## CG-16 16 kDa beta-galactoside-binding lectin, Gallus gallus [A0A452J7X2]

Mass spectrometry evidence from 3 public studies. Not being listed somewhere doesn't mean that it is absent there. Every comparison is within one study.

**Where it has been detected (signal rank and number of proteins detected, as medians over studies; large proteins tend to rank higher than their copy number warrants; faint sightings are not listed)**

- chondrogenic micromass culture	rank 590 of 5900 (1 study)
- bursa of Fabricius (Gallus gallus with Reticuloendotheliosis virus)	rank 2400 of 5600 (1 study)

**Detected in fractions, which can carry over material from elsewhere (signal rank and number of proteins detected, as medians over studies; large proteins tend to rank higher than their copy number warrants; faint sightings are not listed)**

- pectoralis major muscle, sarcoplasmic reticulum	rank 430 of 1700 (1 study)

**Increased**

- chondrogenic micromass cultures from chicken embryonic limb bud chondroprogenitor cells | day 6 vs day 1 of chondrogenic culture | 3.3-fold (n=3)